# GNG12 – Guanine nucleotide-binding protein G(I)/G(S)/G(O) subunit gamma-12 in Bos taurus

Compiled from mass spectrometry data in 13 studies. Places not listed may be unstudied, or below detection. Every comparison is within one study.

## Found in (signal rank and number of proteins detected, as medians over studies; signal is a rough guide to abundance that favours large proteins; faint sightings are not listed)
milk somatic cells	rank 380 of 1500 (1 study)
8-12 cell embryo	rank 490 of 1600 (1 study)
embryo	rank 600 of 1700 (1 study)
4-6 cell embryo	rank 680 of 1600 (1 study)
arcuate nucleus	rank 1200 of 4300 (1 study)
anterior pituitary	rank 1300 of 3800 (1 study)
blastocyst	rank 1100 of 2000 (1 study)
granulosa cells	rank 1600 of 4100 (1 study)
endometrial epithelial cells	rank 1100 of 1700 (1 study)
testis	rank 1900 of 4400 (1 study)
rumen epithelium	rank 1900 of 3000 (1 study)
kidney	rank 2500 of 5200 (1 study)

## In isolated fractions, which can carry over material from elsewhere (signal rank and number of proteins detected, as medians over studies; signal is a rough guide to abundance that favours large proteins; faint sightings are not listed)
milk, extracellular vesicles	rank 51 of 500 (1 study)
uterine fluid, extracellular vesicles	rank 160 of 2100 (1 study)
heart, mitochondria	rank 600 of 3500 (1 study)